# RNA helicase (NCU01612), Neurospora crassa [Q1K557]

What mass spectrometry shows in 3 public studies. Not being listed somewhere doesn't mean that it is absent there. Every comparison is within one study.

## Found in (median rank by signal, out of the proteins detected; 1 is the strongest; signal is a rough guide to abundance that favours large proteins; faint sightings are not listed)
cultured cells | #1100 of 3200 (2 studies, 870 to 1300)
mycelium | #1200 of 3600 (1 study)
conidia | #1300 of 3600 (1 study)